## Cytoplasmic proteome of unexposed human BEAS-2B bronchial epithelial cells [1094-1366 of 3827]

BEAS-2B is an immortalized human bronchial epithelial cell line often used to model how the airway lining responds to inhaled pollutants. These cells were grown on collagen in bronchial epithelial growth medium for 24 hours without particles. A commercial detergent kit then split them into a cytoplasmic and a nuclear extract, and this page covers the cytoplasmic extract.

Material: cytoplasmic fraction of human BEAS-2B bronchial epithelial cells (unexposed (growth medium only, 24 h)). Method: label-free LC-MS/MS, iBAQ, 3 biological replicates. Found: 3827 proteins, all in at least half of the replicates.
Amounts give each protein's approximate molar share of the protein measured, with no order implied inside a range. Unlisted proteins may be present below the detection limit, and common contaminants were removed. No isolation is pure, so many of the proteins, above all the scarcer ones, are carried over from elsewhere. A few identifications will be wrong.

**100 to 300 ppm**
ABRACL – Costars family protein ABRACL
ACAD9 – Complex I assembly factor ACAD9, mitochondrial [annotated in: mitochondrion]
ACOT9 – Acyl-coenzyme A thioesterase 9, mitochondrial [annotated in: mitochondrion]
ADRM1 – Proteasomal ubiquitin receptor ADRM1 [annotated in: cytoplasm and nucleus]
AKAP12 – A-kinase anchor protein 12 [annotated in: cytoplasm and cell cortex]
ALDH16A1 – Aldehyde dehydrogenase family 16 member A1
ALDH1B1 – Aldehyde dehydrogenase X, mitochondrial [annotated in: mitochondrion]
AP2M1 – AP-2 complex subunit mu [annotated in: cell membrane and membrane]
ARPC1B – Actin-related protein 2/3 complex subunit 1B [annotated in: cytoplasm and cytoskeleton]
ASF1B – Histone chaperone ASF1B [annotated in: nucleus and cytoplasm]
CAB39 – Calcium-binding protein 39 [annotated in: cytoplasm]
CFDP1 – Craniofacial development protein 1 [annotated in: chromosome and centromere]
CHMP5 – Charged multivesicular body protein 5 [annotated in: cytoplasm and cytosol]
CRK – Adapter molecule crk [annotated in: cytoplasm and cell membrane]
CSRP1 – Cysteine and glycine-rich protein 1 [annotated in: nucleus]
CUL4B – Cullin-4B [annotated in: cytoplasm and nucleus]
DAP3 – Small ribosomal subunit protein mS29 [annotated in: mitochondrion]
DDRGK1 – DDRGK domain-containing protein 1 [annotated in: endoplasmic reticulum]
DIAPH1 – Protein diaphanous homolog 1 [annotated in: cell membrane and cell projection]
ECI1 – Enoyl-CoA delta isomerase 1, mitochondrial [annotated in: mitochondrion]
EIF2A – Eukaryotic translation initiation factor 2A
EIF4G2 – Eukaryotic translation initiation factor 4 gamma 2
ENOPH1 – Enolase-phosphatase E1 [annotated in: cytoplasm and nucleus]
ERG28 – Ergosterol biosynthetic protein 28 homolog [annotated in: endoplasmic reticulum]
GCLM – Glutamate--cysteine ligase regulatory subunit
GMFB – Glia maturation factor beta
GNA13 – Guanine nucleotide-binding protein subunit alpha-13 [annotated in: cell membrane and melanosome]
GNPNAT1 – Glucosamine 6-phosphate N-acetyltransferase [annotated in: Golgi and endosome membrane]
GTF2F1 – General transcription factor IIF subunit 1 [annotated in: nucleus]
HNRNPAB – Heterogeneous nuclear ribonucleoprotein A/B [annotated in: nucleus and cytoplasm]
IFT25 – Intraflagellar transport protein 25 homolog [annotated in: cell projection and cilium]
IGF2BP2 – Insulin-like growth factor 2 mRNA-binding protein 2 [annotated in: nucleus and cytoplasm]
LSM2 – U6 snRNA-associated Sm-like protein LSm2 [annotated in: nucleus]
MAP1B – Microtubule-associated protein 1B [annotated in: cytoplasm and cytoskeleton]
MCAM – Cell surface glycoprotein MUC18 [annotated in: membrane]
ME2 – NAD-dependent malic enzyme, mitochondrial [annotated in: mitochondrion]
MRPS21 – Small ribosomal subunit protein bS21m [annotated in: mitochondrion]
MRPS34 – Small ribosomal subunit protein mS34 [annotated in: mitochondrion]
NT5C2 – Cytosolic purine 5'-nucleotidase [annotated in: cytoplasm and cytosol]
PCYT2 – Ethanolamine-phosphate cytidylyltransferase
POLR2H – DNA-directed RNA polymerases I, II, and III subunit RPABC3 [annotated in: nucleus and nucleolus]
POR – NADPH--cytochrome P450 reductase [annotated in: endoplasmic reticulum]
PPA2 – Inorganic pyrophosphatase 2, mitochondrial [annotated in: mitochondrion]
RAP1GDS1 – Rap1 GTPase-GDP dissociation stimulator 1 [annotated in: cytoplasm and cytosol]
RHEB – GTP-binding protein Rheb [annotated in: endomembrane system and lysosome]
RO60 – RNA-binding protein RO60 [annotated in: cytoplasm]
S100A16 – Protein S100-A16 [annotated in: nucleus and nucleolus]
SCAMP2 – Secretory carrier-associated membrane protein 2 [annotated in: Golgi and recycling endosome membrane]
SCD – Stearoyl-CoA desaturase [annotated in: endoplasmic reticulum]
SEPTIN7 – Septin-7 [annotated in: cytoplasm and chromosome]
SEPTIN9 – Septin-9 [annotated in: cytoplasm and cytoskeleton]
SETD2 – Histone-lysine N-methyltransferase SETD2 [annotated in: nucleus and chromosome]
SNX6 – Sorting nexin-6 [annotated in: early endosome and early endosome membrane]
SRP68 – Signal recognition particle subunit SRP68 [annotated in: cytoplasm and nucleus]
SUCLA2 – Succinate--CoA ligase [ADP-forming] subunit beta, mitochondrial [annotated in: mitochondrion]
SUCLG1 – Succinate--CoA ligase [ADP/GDP-forming] subunit alpha, mitochondrial [annotated in: mitochondrion]
TCEA1 – Transcription elongation factor A protein 1 [annotated in: nucleus]
TGFBR2 – TGF-beta receptor type-2 [annotated in: cell membrane and membrane raft]
TMBIM6 – Bax inhibitor 1 [annotated in: endoplasmic reticulum]
TMOD3 – Tropomodulin-3 [annotated in: cytoplasm and cytoskeleton]
TOMM70 – Mitochondrial import receptor subunit TOM70 [annotated in: mitochondrion]
TRAPPC3 – Trafficking protein particle complex subunit 3 [annotated in: Golgi and endoplasmic reticulum]
UMPS – Uridine 5'-monophosphate synthase
UPF1 – Regulator of nonsense transcripts 1 [annotated in: cytoplasm and p-body]

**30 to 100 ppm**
AARSD1 – Alanyl-tRNA editing protein Aarsd1 [annotated in: cytoplasm]
AASDHPPT – L-aminoadipate-semialdehyde dehydrogenase-phosphopantetheinyl transferase [annotated in: cytoplasm and cytosol]
ACACA – Acetyl-CoA carboxylase 1 [annotated in: cytoplasm and cytosol]
ACBD3 – Golgi resident protein GCP60 [annotated in: Golgi and mitochondrion]
ADPRS – ADP-ribosylhydrolase ARH3 [annotated in: nucleus and cytoplasm]
AIP – AH receptor-interacting protein [annotated in: cytoplasm]
AKR7A2 – Aflatoxin B1 aldehyde reductase member 2 [annotated in: mitochondrion and Golgi]
AP1G1 – AP-1 complex subunit gamma-1 [annotated in: Golgi and cytoplasmic vesicle]
AP3M1 – AP-3 complex subunit mu-1 [annotated in: Golgi and cytoplasmic vesicle membrane]
ARFGAP1 – ADP-ribosylation factor GTPase-activating protein 1 [annotated in: cytoplasm and Golgi]
ARPC5L – Actin-related protein 2/3 complex subunit 5-like protein [annotated in: cytoplasm and cytoskeleton]
ATAD3A – ATPase family AAA domain-containing protein 3A [annotated in: mitochondrion]
ATP6AP2 – Renin receptor [annotated in: endoplasmic reticulum and lysosome]
ATP6V0D1 – V-type proton ATPase subunit d 1 [annotated in: membrane and lysosome]
ATP6V1C1 – V-type proton ATPase subunit C 1 [annotated in: cytoplasmic vesicle and secretory vesicle]
ATP6V1D – V-type proton ATPase subunit D [annotated in: membrane and cytoplasmic vesicle]
BCCIP – BRCA2 and CDKN1A-interacting protein [annotated in: nucleus and cytoplasm]
BLMH – Bleomycin hydrolase [annotated in: cytoplasm and cytoplasmic granule]
BLVRB – Flavin reductase (NADPH) [annotated in: cytoplasm]
BOLA2 – BolA-like protein 2 [annotated in: cytoplasm and nucleus]
BRI3BP – BRI3-binding protein [annotated in: mitochondrion]
CARS1 – Cysteine--tRNA ligase, cytoplasmic [annotated in: cytoplasm]
CCAR2 – Cell cycle and apoptosis regulator protein 2 [annotated in: nucleus and cytoplasm]
CD47 – Leukocyte surface antigen CD47 [annotated in: cell membrane]
CDK4 – Cyclin-dependent kinase 4 [annotated in: cytoplasm and nucleus]
CDV3 – Protein CDV3 homolog [annotated in: cytoplasm]
CHLSN – Protein cholesin [annotated in: secreted]
CHMP2A – Charged multivesicular body protein 2a [annotated in: late endosome membrane and nucleus]
CHMP4A – Charged multivesicular body protein 4a [annotated in: cytoplasmic vesicle membrane and late endosome membrane]
CHORDC1 – Cysteine and histidine-rich domain-containing protein 1
CISD2 – CDGSH iron-sulfur domain-containing protein 2 [annotated in: endoplasmic reticulum and mitochondrion]
CLPTM1 – Putative lipid scramblase CLPTM1 [annotated in: membrane]
CLTA – Clathrin light chain A [annotated in: cytoplasmic vesicle membrane and membrane]
COA3 – Cytochrome c oxidase assembly factor 3 homolog, mitochondrial [annotated in: mitochondrion]
COASY – Bifunctional coenzyme A synthase [annotated in: cytoplasm and mitochondrion]
CSNK2B – Casein kinase II subunit beta [annotated in: nucleus]
CTNNB1 – Catenin beta-1 [annotated in: cytoplasm and nucleus]
CTNND1 – Catenin delta-1 [annotated in: cell junction and adherens junction]
CTSA – Lysosomal protective protein [annotated in: lysosome]
CYB5R1 – NADH-cytochrome b5 reductase 1 [annotated in: membrane]
DERL2 – Derlin-2 [annotated in: endoplasmic reticulum]
DHX9 – ATP-dependent RNA helicase A [annotated in: nucleus and nucleoplasm]
DIABLO – Diablo IAP-binding mitochondrial protein [annotated in: mitochondrion and cytoplasm]
DNAJB1 – DnaJ homolog subfamily B member 1 [annotated in: cytoplasm and nucleus]
DNAJB6 – DnaJ homolog subfamily B member 6 [annotated in: cytoplasm and perinuclear region]
DNAJC5 – DnaJ homolog subfamily C member 5 [annotated in: cytoplasm and cytosol]
DNM2 – Dynamin-2 [annotated in: cytoplasm and cytoskeleton]
DPM1 – Dolichol-phosphate mannosyltransferase subunit 1 [annotated in: endoplasmic reticulum]
DPP3 – Dipeptidyl peptidase 3 [annotated in: cytoplasm and cytosol]
DRAP1 – Dr1-associated corepressor [annotated in: nucleus]
ECPAS – Proteasome adapter and scaffold protein ECM29 [annotated in: endoplasmic reticulum and endosome]
EHD4 – EH domain-containing protein 4 [annotated in: early endosome membrane and recycling endosome membrane]
ELAVL1 – ELAV-like protein 1 [annotated in: cytoplasm and nucleus]
EMC2 – ER membrane protein complex subunit 2 [annotated in: endoplasmic reticulum]
EMC3 – ER membrane protein complex subunit 3 [annotated in: endoplasmic reticulum]
ERAP2 – Endoplasmic reticulum aminopeptidase 2 [annotated in: endoplasmic reticulum]
EWSR1 – RNA-binding protein EWS [annotated in: nucleus and cytoplasm]
FADS1 – Acyl-CoA (8-3)-desaturase [annotated in: endoplasmic reticulum and mitochondrion]
FAM162A – Protein FAM162A [annotated in: mitochondrion]
FLOT1 – Flotillin-1 [annotated in: cell membrane and endosome]
FTO – Alpha-ketoglutarate-dependent dioxygenase FTO [annotated in: nucleus and cytoplasm]
FUS – RNA-binding protein FUS [annotated in: nucleus]
FXR1 – RNA-binding protein FXR1 [annotated in: cytoplasm and cytoplasmic ribonucleoprotein granule]
GALNT2 – Polypeptide N-acetylgalactosaminyltransferase 2 [annotated in: Golgi and secreted]
GET4 – Golgi to ER traffic protein 4 homolog [annotated in: cytoplasm and cytosol]
GFM1 – Elongation factor G, mitochondrial [annotated in: mitochondrion]
GFPT1 – Glutamine--fructose-6-phosphate aminotransferase [isomerizing] 1
GLB1 – Beta-galactosidase [annotated in: lysosome and cytoplasm]
GLOD4 – Glyoxalase domain-containing protein 4 [annotated in: mitochondrion]
GNG12 – Guanine nucleotide-binding protein G(I)/G(S)/G(O) subunit gamma-12 [annotated in: cell membrane]
GOLPH3 – Golgi phosphoprotein 3 [annotated in: Golgi and mitochondrion]
GPD2 – Glycerol-3-phosphate dehydrogenase, mitochondrial [annotated in: mitochondrion]
GPX8 – Probable glutathione peroxidase 8 [annotated in: membrane]
GYG1 – Glycogenin-1 [annotated in: cytoplasm and nucleus]
HDGF – Hepatoma-derived growth factor [annotated in: nucleus and cytoplasm]
HEBP1 – Heme-binding protein 1 [annotated in: cytoplasm]
HLA-B – HLA class I histocompatibility antigen, B alpha chain [annotated in: cell membrane and endoplasmic reticulum]
HMOX2 – Heme oxygenase 2 [annotated in: microsome membrane and endoplasmic reticulum]
HNRNPA3 – Heterogeneous nuclear ribonucleoprotein A3 [annotated in: nucleus]
HSPBP1 – Hsp70-binding protein 1
IDH2 – Isocitrate dehydrogenase [NADP], mitochondrial [annotated in: mitochondrion]
IL18 – Interleukin-18 [annotated in: cytoplasm and cytosol]
INF2 – Inverted formin-2 [annotated in: cytoplasm and perinuclear region]
IST1 – IST1 homolog [annotated in: cytoplasmic vesicle and cytoplasm]
KPNA1 – Importin subunit alpha-5 [annotated in: cytoplasm and nucleus]
LAMTOR1 – Ragulator complex protein LAMTOR1 [annotated in: lysosome and late endosome membrane]
LRRFIP1 – Leucine-rich repeat flightless-interacting protein 1 [annotated in: nucleus and cytoplasm]
LSM3 – U6 snRNA-associated Sm-like protein LSm3 [annotated in: nucleus]
MANF – Mesencephalic astrocyte-derived neurotrophic factor [annotated in: secreted and endoplasmic reticulum]
MAP2K1 – Dual specificity mitogen-activated protein kinase kinase 1 [annotated in: cytoplasm and cytoskeleton]
MCMBP – Mini-chromosome maintenance complex-binding protein [annotated in: nucleus]
MCTS1/MCTS2 – Malignant T-cell-amplified sequence 1 [annotated in: cytoplasm]
MGST1 – Microsomal glutathione S-transferase 1 [annotated in: endoplasmic reticulum and mitochondrion]
MRI1 – Methylthioribose-1-phosphate isomerase [annotated in: nucleus and cytoplasm]
MRPL11 – Large ribosomal subunit protein uL11m [annotated in: mitochondrion]
MRPL21 – Large ribosomal subunit protein bL21m [annotated in: mitochondrion]
MRPL34 – Large ribosomal subunit protein bL34m [annotated in: mitochondrion]
MRPS14 – Small ribosomal subunit protein uS14m [annotated in: mitochondrion]
MRPS16 – Small ribosomal subunit protein bS16m [annotated in: mitochondrion]
MRPS22 – Small ribosomal subunit protein mS22 [annotated in: mitochondrion]
MRPS26 – Small ribosomal subunit protein mS26 [annotated in: mitochondrion]
MRPS31 – Small ribosomal subunit protein mS31 [annotated in: mitochondrion]
MSH2 – DNA mismatch repair protein Msh2 [annotated in: nucleus and chromosome]
MXRA7 – Matrix-remodeling-associated protein 7 [annotated in: membrane]
MYADM – Myeloid-associated differentiation marker [annotated in: membrane]
MYH10 – Myosin-10 [annotated in: cell projection and lamellipodium]
MYL1/MYL3 – Myosin light chain 1/3, skeletal muscle isoform
MYO1C – Unconventional myosin-Ic [annotated in: cytoplasm and nucleus]
NAE1 – NEDD8-activating enzyme E1 regulatory subunit [annotated in: cell membrane]
NAGK – N-acetyl-D-glucosamine kinase
NCAPH – Condensin complex subunit 2 [annotated in: nucleus and cytoplasm]
NCBP1 – Nuclear cap-binding protein subunit 1 [annotated in: nucleus and cytoplasm]
NCLN – BOS complex subunit NCLN [annotated in: endoplasmic reticulum]
NDUFA11 – NADH dehydrogenase [ubiquinone] 1 alpha subcomplex subunit 11 [annotated in: mitochondrion]
NDUFB4 – NADH dehydrogenase [ubiquinone] 1 beta subcomplex subunit 4 [annotated in: mitochondrion]
NDUFB5 – NADH dehydrogenase [ubiquinone] 1 beta subcomplex subunit 5, mitochondrial [annotated in: mitochondrion]
NDUFS1 – NADH-ubiquinone oxidoreductase 75 kDa subunit, mitochondrial [annotated in: mitochondrion]
NDUFS2 – NADH dehydrogenase [ubiquinone] iron-sulfur protein 2, mitochondrial [annotated in: mitochondrion]
NDUFS3 – NADH dehydrogenase [ubiquinone] iron-sulfur protein 3, mitochondrial [annotated in: mitochondrion]
NDUFS5 – NADH dehydrogenase [ubiquinone] iron-sulfur protein 5 [annotated in: mitochondrion]
NDUFV1 – NADH dehydrogenase [ubiquinone] flavoprotein 1, mitochondrial [annotated in: mitochondrion]
NEDD8 – Ubiquitin-like protein NEDD8 [annotated in: nucleus]
NOL3 – Nucleolar protein 3 [annotated in: nucleus and nucleolus]
OGFR – Opioid growth factor receptor [annotated in: cytoplasm and nucleus]
PARVA – Alpha-parvin [annotated in: cell junction and focal adhesion]
PBK – Lymphokine-activated killer T-cell-originated protein kinase
PDCL3 – Phosducin-like protein 3 [annotated in: cytoplasm and perinuclear region]
PGAM5 – Serine/threonine-protein phosphatase PGAM5, mitochondrial [annotated in: mitochondrion]
PI4K2A – Phosphatidylinositol 4-kinase type 2-alpha [annotated in: Golgi and membrane raft]
PLAA – Phospholipase A-2-activating protein [annotated in: nucleus and cytoplasm]
PLD3 – 5'-3' exonuclease PLD3 [annotated in: endoplasmic reticulum and lysosome]
PMPCB – Mitochondrial-processing peptidase subunit beta [annotated in: mitochondrion]
PON2 – Serum paraoxonase/arylesterase 2 [annotated in: membrane]
PPP1CC – Serine/threonine-protein phosphatase PP1-gamma catalytic subunit [annotated in: cytoplasm and nucleus]
PPP2R1B – Serine/threonine-protein phosphatase 2A 65 kDa regulatory subunit A beta isoform
PPP2R2A – Serine/threonine-protein phosphatase 2A 55 kDa regulatory subunit B alpha isoform
PRCC – Proline-rich protein PRCC [annotated in: nucleus]
PRIM2 – DNA primase large subunit
PRKACA – cAMP-dependent protein kinase catalytic subunit alpha [annotated in: cytoplasm and cell membrane]
PRPSAP1 – Phosphoribosyl pyrophosphate synthase-associated protein 1
PSMB9 – Proteasome subunit beta type-9 [annotated in: cytoplasm and nucleus]
PSMG1 – Proteasome assembly chaperone 1 [annotated in: cytoplasm and endoplasmic reticulum]
PTCD3 – Small ribosomal subunit protein mS39 [annotated in: mitochondrion]
PTPN11 – Tyrosine-protein phosphatase non-receptor type 11 [annotated in: cytoplasm and nucleus]
RAB1A – Ras-related protein Rab-1A [annotated in: Golgi and endoplasmic reticulum]
RAD23A – UV excision repair protein RAD23 homolog A [annotated in: nucleus]
RECQL – ATP-dependent DNA helicase Q1 [annotated in: nucleus]
REXO2 – Oligoribonuclease, mitochondrial [annotated in: mitochondrion and cytoplasm]
RFC2 – Replication factor C subunit 2 [annotated in: nucleus]
RLIG1 – RNA ligase 1
SCAMP1 – Secretory carrier-associated membrane protein 1 [annotated in: Golgi and recycling endosome membrane]
SCARB2 – Lysosome membrane protein 2 [annotated in: lysosome]
SCFD1 – Sec1 family domain-containing protein 1 [annotated in: cytoplasm and endoplasmic reticulum]
SCRN1 – Secernin-1 [annotated in: cytoplasm]
SDHB – Succinate dehydrogenase [ubiquinone] iron-sulfur subunit, mitochondrial [annotated in: mitochondrion]
SEC24C – Protein transport protein Sec24C [annotated in: cytoplasmic vesicle and copii-coated vesicle membrane]
SERPINB9 – Serpin B9 [annotated in: cytoplasm]
SF3A3 – Splicing factor 3A subunit 3 [annotated in: nucleus]
SF3B2 – Splicing factor 3B subunit 2 [annotated in: nucleus]
SKIC8 – Superkiller complex protein 8 [annotated in: nucleus and cytoplasm]
SLIRP – SRA stem-loop-interacting RNA-binding protein, mitochondrial [annotated in: mitochondrion and nucleus]
SMC2 – Structural maintenance of chromosomes protein 2 [annotated in: nucleus and cytoplasm]
SMC4 – Structural maintenance of chromosomes protein 4 [annotated in: nucleus and cytoplasm]
SMN1 – Survival motor neuron protein [annotated in: nucleus and gem]
SNRPA1 – U2 small nuclear ribonucleoprotein A' [annotated in: nucleus]
SNRPB/SNRPN – Small nuclear ribonucleoprotein-associated proteins B and B' [annotated in: cytoplasm and cytosol]
SOD2 – Superoxide dismutase [Mn], mitochondrial [annotated in: mitochondrion]
SPC24 – Kinetochore protein Spc24 [annotated in: nucleus and chromosome]
SPTAN1 – Spectrin alpha chain, non-erythrocytic 1 [annotated in: cytoplasm and cytoskeleton]
SRP54 – Signal recognition particle subunit SRP54 [annotated in: nucleus and cytoplasm]
SRRT – Serrate RNA effector molecule homolog [annotated in: nucleus and nucleoplasm]
STAT3 – Signal transducer and activator of transcription 3 [annotated in: cytoplasm and nucleus]
STT3B – Dolichyl-diphosphooligosaccharide--protein glycosyltransferase subunit STT3B [annotated in: endoplasmic reticulum]
SUMF1 – Formylglycine-generating enzyme [annotated in: endoplasmic reticulum]
THUMPD1 – THUMP domain-containing protein 1
TIGAR – Fructose-2,6-bisphosphatase TIGAR [annotated in: cytoplasm and nucleus]
TK1 – Thymidine kinase, cytosolic [annotated in: cytoplasm]
TM9SF2 – Transmembrane 9 superfamily member 2 [annotated in: endosome membrane and Golgi]
TM9SF4 – Transmembrane 9 superfamily member 4 [annotated in: membrane and Golgi]
TMCO1 – Calcium load-activated calcium channel [annotated in: endoplasmic reticulum and Golgi]
TMEM43 – Transmembrane protein 43 [annotated in: endoplasmic reticulum and nucleus]
TMX3 – Protein disulfide-isomerase TMX3 [annotated in: endoplasmic reticulum]
TP53RK – EKC/KEOPS complex subunit TP53RK [annotated in: cytoplasm and nucleus]
TRMT10C – tRNA methyltransferase 10 homolog C [annotated in: mitochondrion]
TRMT112 – Multifunctional methyltransferase subunit TRM112-like protein [annotated in: nucleus and nucleoplasm]
TSG101 – Tumor susceptibility gene 101 protein [annotated in: cytoplasm and early endosome membrane]
TSNAX – Translin-associated protein X [annotated in: cytoplasm and perinuclear region]
TTLL12 – Tubulin--tyrosine ligase-like protein 12 [annotated in: cytoplasm and midbody]
TUBG1/TUBG2 – Tubulin gamma-1 chain [annotated in: cytoplasm and cytoskeleton]
TXNDC12 – Thioredoxin domain-containing protein 12 [annotated in: endoplasmic reticulum]
TYMS – Thymidylate synthase [annotated in: nucleus and cytoplasm]
U2AF2 – Splicing factor U2AF 65 kDa subunit [annotated in: nucleus]
UBE2G1 – Ubiquitin-conjugating enzyme E2 G1
UBE2M – NEDD8-conjugating enzyme Ubc12
UBE2N/UBE2NL – Ubiquitin-conjugating enzyme E2 N [annotated in: nucleus and cytoplasm]
UBE2R2 – Ubiquitin-conjugating enzyme E2 R2
UBE2Z – Ubiquitin-conjugating enzyme E2 Z [annotated in: cytoplasm and nucleus]
UBLCP1 – Ubiquitin-like domain-containing CTD phosphatase 1 [annotated in: nucleus]
UBXN1 – UBX domain-containing protein 1 [annotated in: cytoplasm]
UCHL1 – Ubiquitin carboxyl-terminal hydrolase isozyme L1 [annotated in: cytoplasm and endoplasmic reticulum]
UNC45A – Protein unc-45 homolog A [annotated in: cytoplasm and perinuclear region]
VAPB – Vesicle-associated membrane protein-associated protein B/C [annotated in: endoplasmic reticulum]
VKORC1L1 – Vitamin K epoxide reductase complex subunit 1-like protein 1 [annotated in: endoplasmic reticulum]
VMP1 – Vacuole membrane protein 1 [annotated in: endoplasmic reticulum and cell membrane]
XPNPEP1 – Xaa-Pro aminopeptidase 1 [annotated in: cytoplasm and cytosol]
XPOT – Exportin-T [annotated in: nucleus and cytoplasm]
YIF1B – Protein YIF1B [annotated in: endoplasmic reticulum and Golgi]
YTHDF2 – YTH domain-containing family protein 2 [annotated in: cytoplasm and cytosol]
ZW10 – Centromere/kinetochore protein zw10 homolog [annotated in: cytoplasm and endoplasmic reticulum]